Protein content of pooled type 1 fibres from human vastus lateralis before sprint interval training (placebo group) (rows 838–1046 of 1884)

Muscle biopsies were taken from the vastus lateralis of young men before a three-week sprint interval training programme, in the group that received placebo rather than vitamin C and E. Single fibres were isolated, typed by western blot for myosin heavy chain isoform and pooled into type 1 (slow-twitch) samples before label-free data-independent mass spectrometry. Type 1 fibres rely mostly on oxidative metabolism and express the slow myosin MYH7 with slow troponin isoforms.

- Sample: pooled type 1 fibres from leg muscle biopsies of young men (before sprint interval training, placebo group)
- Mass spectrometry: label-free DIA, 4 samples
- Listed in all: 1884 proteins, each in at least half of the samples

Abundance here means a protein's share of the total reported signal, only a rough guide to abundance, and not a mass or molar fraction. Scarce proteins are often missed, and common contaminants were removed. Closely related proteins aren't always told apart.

gene name,name,abundance (ppm),found in
DCTN2,Dynactin subunit 2,36,4/4
CSNK2A1/CSNK2A3,Casein kinase II subunit alpha,36,4/4
MYL9,Myosin regulatory light polypeptide 9,36,4/4
AFG3L2,Mitochondrial inner membrane m-AAA protease component AFG3L2,36,4/4
SLMAP,Sarcolemmal membrane-associated protein,36,4/4
PTPA,Serine/threonine-protein phosphatase 2A activator,36,4/4
DAG1,Dystroglycan 1,36,4/4
SPTAN1,"Spectrin alpha chain, non-erythrocytic 1",36,4/4
NDUFA3,NADH dehydrogenase [ubiquinone] 1 alpha subcomplex subunit 3,35,4/4
TIPRL,TIP41-like protein,35,4/4
Mgu,Uroporphyrinogen-III synthase,35,3/4
EIF4H,Eukaryotic translation initiation factor 4H,35,4/4
TSFM,"Elongation factor Ts, mitochondrial",35,4/4
DDX1,ATP-dependent RNA helicase DDX1,35,4/4
ALAD,Delta-aminolevulinic acid dehydratase,35,4/4
OCIAD1,OCIA domain-containing protein 1,35,4/4
ELOC,Elongin-C,35,4/4
RAB5B,Ras-related protein Rab-5B,35,4/4
TNS1,Tensin-1,35,4/4
NDUFV3,"NADH dehydrogenase [ubiquinone] flavoprotein 3, mitochondrial",35,4/4
AKR7A2,Aflatoxin B1 aldehyde reductase member 2,35,4/4
ASAH1,Acid ceramidase,34,4/4
RAB11B,Ras-related protein Rab-11B,34,4/4
SGCB,Beta-sarcoglycan,34,4/4
NES,Nestin,34,4/4
MCCC1,"Methylcrotonoyl-CoA carboxylase subunit alpha, mitochondrial",34,4/4
PSMB2,Proteasome subunit beta type-2,34,4/4
ACSL3,Fatty acid CoA ligase Acsl3,34,4/4
DSTN,Destrin,34,4/4
ATP6V1H,V-type proton ATPase subunit H,34,4/4
MLIP,Muscular LMNA-interacting protein,34,4/4
FERMT2,Fermitin family homolog 2,34,4/4
PSMD13,26S proteasome non-ATPase regulatory subunit 13,34,4/4
RPL10A,Large ribosomal subunit protein uL1,34,4/4
SRSF7,Serine/arginine-rich splicing factor 7,34,4/4
ARG1,Arginase-1,34,4/4
ALDH1L1,Cytosolic 10-formyltetrahydrofolate dehydrogenase,34,4/4
RTCB,RNA-splicing ligase RtcB homolog,34,4/4
CLTC,Clathrin heavy chain 1,34,4/4
PUDP,Pseudouridine-5'-phosphatase,34,4/4
HRG,Histidine-rich glycoprotein,34,4/4
DDX3X,ATP-dependent RNA helicase DDX3X,34,4/4
CLU,Clusterin,34,4/4
GPX4,Phospholipid hydroperoxide glutathione peroxidase GPX4,34,4/4
KGD4,Alpha-ketoglutarate dehydrogenase component 4,33,4/4
FN3K,Fructosamine-3-kinase,33,4/4
DPP3,Dipeptidyl peptidase 3,33,4/4
GPX1,Glutathione peroxidase 1,33,4/4
NAXE,NAD(P)H-hydrate epimerase,33,4/4
DDX6,Probable ATP-dependent RNA helicase DDX6,33,3/4
CCT8,T-complex protein 1 subunit theta,33,4/4
FBL,rRNA 2'-O-methyltransferase fibrillarin,33,3/4
DDX19A,ATP-dependent RNA helicase DDX19A,33,4/4
CUL4A,Cullin-4A,33,4/4
GSR,"Glutathione reductase, mitochondrial",33,4/4
YWHAB,14-3-3 protein beta/alpha,33,4/4
PTGES3,Prostaglandin E synthase 3,33,3/4
UBE2D1/UBE2D4,Ubiquitin-conjugating enzyme E2 D1,33,4/4
NSFL1C,NSFL1 cofactor p47,33,4/4
NAXD,ATP-dependent (S)-NAD(P)H-hydrate dehydratase,33,4/4
PNP,Purine nucleoside phosphorylase,33,4/4
PSMD11,26S proteasome non-ATPase regulatory subunit 11,33,4/4
ACADSB,"Short/branched chain specific acyl-CoA dehydrogenase, mitochondrial",32,4/4
GSTK1,Glutathione S-transferase kappa 1,32,4/4
AP1B1,AP-1 complex subunit beta-1,32,4/4
ALYREF,THO complex subunit 4,32,4/4
PABPC4,Polyadenylate-binding protein 4,32,4/4
UFD1,Ubiquitin recognition factor in ER-associated degradation protein 1,32,4/4
EPDR1,Mammalian ependymin-related protein 1,32,4/4
UBE2I,SUMO-conjugating enzyme UBC9,32,4/4
CAMK2D,Calcium/calmodulin-dependent protein kinase type II subunit delta,32,4/4
CAST,Calpastatin,32,4/4
EHD1,EH domain-containing protein 1,32,4/4
S100A10,Protein S100-A10,32,4/4
SLC2A1,"Solute carrier family 2, facilitated glucose transporter member 1",32,4/4
COQ10A,"Coenzyme Q-binding protein COQ10 homolog A, mitochondrial",31,4/4
COPS2,COP9 signalosome complex subunit 2,31,4/4
USP14,Ubiquitin carboxyl-terminal hydrolase 14,31,4/4
CST4/CST1,Cystatin-S,31,4/4
IGHG4,Immunoglobulin heavy constant gamma 4,31,3/4
HDDC2,5'-deoxynucleotidase HDDC2,31,4/4
RPS12,Small ribosomal subunit protein eS12,31,4/4
DDAH1,"N(G),N(G)-dimethylarginine dimethylaminohydrolase 1",31,4/4
ADPRS,ADP-ribosylhydrolase ARH3,31,4/4
SAR1A,Small COPII coat GTPase SAR1A,31,4/4
FIS1,Mitochondrial fission 1 protein,31,4/4
AKR1C2,Aldo-keto reductase family 1 member C2,31,4/4
HSD17B10,3-hydroxyacyl-CoA dehydrogenase type-2,31,4/4
STAC3,SH3 and cysteine-rich domain-containing protein 3,31,4/4
LAMB1,Laminin subunit beta-1,31,4/4
GPC1,Glypican-1,31,4/4
OXSR1,Serine/threonine-protein kinase OSR1,31,4/4
CRKL,Crk-like protein,31,4/4
UNC45B,Protein unc-45 homolog B,31,4/4
SUOX,"Sulfite oxidase, mitochondrial",31,4/4
RPN1,Dolichyl-diphosphooligosaccharide--protein glycosyltransferase subunit 1,30,4/4
LSS,Lanosterol synthase,30,4/4
ACSS1,"Acetyl-coenzyme A synthetase 2-like, mitochondrial",30,3/4
IPO7,Importin-7,30,4/4
ITIH1,Inter-alpha-trypsin inhibitor heavy chain H1,30,4/4
DIABLO,Diablo IAP-binding mitochondrial protein,30,4/4
ECPAS,Proteasome adapter and scaffold protein ECM29,30,4/4
ERLIN2,Erlin-2,30,4/4
RNF123,E3 ubiquitin-protein ligase RNF123,30,4/4
ANK1,Ankyrin-1,30,4/4
ENDOG,"Endonuclease G, mitochondrial",30,4/4
DHRS7,Dehydrogenase/reductase SDR family member 7,30,4/4
ACSF2,"Medium-chain acyl-CoA ligase ACSF2, mitochondrial",30,4/4
METAP2,Methionine aminopeptidase 2,30,4/4
PSMC6,26S proteasome regulatory subunit 10B,30,4/4
ACTR2,Actin-related protein 2,29,4/4
CP,Ceruloplasmin,29,4/4
EPRS1,Bifunctional glutamate/proline--tRNA ligase,29,4/4
PLS3,Plastin-3,29,4/4
RPN2,Dolichyl-diphosphooligosaccharide--protein glycosyltransferase subunit 2,29,4/4
CRIP2,Cysteine-rich protein 2,29,4/4
EPM2A,Laforin,29,4/4
PRPSAP2,Phosphoribosyl pyrophosphate synthase-associated protein 2,29,4/4
TRDN,Triadin,29,4/4
ARHGDIA,Rho GDP-dissociation inhibitor 1,29,4/4
PSMD7,26S proteasome non-ATPase regulatory subunit 7,29,4/4
NAGK,N-acetyl-D-glucosamine kinase,29,4/4
SBDS,Ribosome maturation protein SBDS,29,4/4
ATP5MJ,"ATP synthase F(0) complex subunit j, mitochondrial",29,4/4
UCHL5,Ubiquitin carboxyl-terminal hydrolase isozyme L5,29,4/4
AIMP1,Aminoacyl tRNA synthase complex-interacting multifunctional protein 1,28,4/4
CMPK1,UMP-CMP kinase,28,4/4
FAM98B,Protein FAM98B,28,4/4
TMEM43,Transmembrane protein 43,28,4/4
HSD17B8,(3R)-3-hydroxyacyl-CoA dehydrogenase,28,4/4
PAFAH1B1,Platelet-activating factor acetylhydrolase IB subunit beta,28,4/4
PPP2R2A,Serine/threonine-protein phosphatase 2A 55 kDa regulatory subunit B alpha isoform,28,4/4
SPTBN1,"Spectrin beta chain, non-erythrocytic 1",28,4/4
DCXR,L-xylulose reductase,28,4/4
C4B,Complement C4-B,28,4/4
LYPLA1,Acyl-protein thioesterase 1,28,4/4
SCRN3,Secernin-3,28,4/4
TECR,Very-long-chain enoyl-CoA reductase,28,4/4
FXN,"Frataxin, mitochondrial",28,4/4
H1-4/H1-3/H1-2,Histone H1.4,28,4/4
MCEE,"Methylmalonyl-CoA epimerase, mitochondrial",28,4/4
IMPDH2,Inosine-5'-monophosphate dehydrogenase 2,28,4/4
SGCD,Delta-sarcoglycan,27,4/4
ABCB6,ATP-binding cassette sub-family B member 6,27,4/4
MTPN,Myotrophin,27,4/4
MYO18A,Unconventional myosin-XVIIIa,27,4/4
TUBB6,Tubulin beta-6 chain,27,4/4
CCT5,T-complex protein 1 subunit epsilon,27,4/4
HMGB2,High mobility group protein B2,27,4/4
HMOX2,Heme oxygenase 2,27,3/4
XPO1,Exportin-1,27,4/4
ARMT1,Damage-control phosphatase ARMT1,27,4/4
HSP90B1,Endoplasmin,27,4/4
ABLIM1,Actin-binding LIM protein 1,27,4/4
MRPL13,Large ribosomal subunit protein uL13m,27,4/4
ATPAF1,ATP synthase mitochondrial F1 complex assembly factor 1,27,4/4
ART3,Ecto-ADP-ribosyltransferase 3,27,4/4
RNPEP,Aminopeptidase B,27,4/4
PGRMC2,Membrane-associated progesterone receptor component 2,27,4/4
KPNB1,Importin subunit beta-1,27,4/4
DDB1,DNA damage-binding protein 1,27,4/4
WDR77,Methylosome protein WDR77,27,4/4
F2,Prothrombin,27,4/4
COQ3,"Ubiquinone biosynthesis O-methyltransferase, mitochondrial",27,4/4
TMLHE,"Trimethyllysine dioxygenase, mitochondrial",27,4/4
TMED10,Transmembrane emp24 domain-containing protein 10,27,4/4
CUTA,Protein CutA,26,4/4
SYNJ2BP,Synaptojanin-2-binding protein,26,4/4
MCTS1,Malignant T-cell-amplified sequence 1,26,4/4
DYNLL2,"Dynein light chain 2, cytoplasmic",26,4/4
PLCL1,Inactive phospholipase C-like protein 1,26,2/4
BPGM,Bisphosphoglycerate mutase,26,4/4
MFAP4,Microfibril-associated glycoprotein 4,26,4/4
UBE2G1,Ubiquitin-conjugating enzyme E2 G1,26,4/4
ACAA1,"3-ketoacyl-CoA thiolase, peroxisomal",26,3/4
EIF3E,Eukaryotic translation initiation factor 3 subunit E,26,4/4
NIF3L1,NIF3-like protein 1,26,4/4
RPA3,Replication protein A 14 kDa subunit,26,4/4
ITIH4,Inter-alpha-trypsin inhibitor heavy chain H4,26,4/4
CAVIN4,Caveolae-associated protein 4,26,4/4
TCP1,T-complex protein 1 subunit alpha,26,4/4
RARS1,"Arginine--tRNA ligase, cytoplasmic",26,4/4
RAB9A,Ras-related protein Rab-9A,26,3/4
NAPRT,Nicotinate phosphoribosyltransferase,26,4/4
CAVIN2,Caveolae-associated protein 2,26,4/4
JPT1,Jupiter microtubule associated homolog 1,26,4/4
DNAJC11,DnaJ homolog subfamily C member 11,26,4/4
LYPLAL1,Lysophospholipase-like protein 1,25,4/4
RPS28,Small ribosomal subunit protein eS28,25,4/4
ANK3,Ankyrin-3,25,3/4
EPB41L2,Band 4.1-like protein 2,25,4/4
GNPDA1,Glucosamine-6-phosphate deaminase 1,25,4/4
TLN2,Talin-2,25,4/4
RPL22,Large ribosomal subunit protein eL22,25,4/4
JPH1,Junctophilin-1,25,4/4
FDPS,Farnesyl pyrophosphate synthase,25,4/4
AOC3,Amine oxidase [copper-containing] 3,25,4/4
BTF3L4,Transcription factor BTF3 homolog 4,25,4/4
MAPK12,Mitogen-activated protein kinase 12,25,4/4
TFAM,"Transcription factor A, mitochondrial",25,4/4
TACO1,Translational activator of cytochrome c oxidase 1,25,4/4
SERPINF1,Pigment epithelium-derived factor,25,4/4
PDCL3,Phosducin-like protein 3,25,4/4
ITIH2,Inter-alpha-trypsin inhibitor heavy chain H2,25,4/4
PARVB,Beta-parvin,25,4/4
IPO5,Importin-5,25,4/4
SNTB1,Beta-1-syntrophin,25,4/4
EIF3G,Eukaryotic translation initiation factor 3 subunit G,25,4/4
GNAI2,Guanine nucleotide-binding protein G(i) subunit alpha-2,25,4/4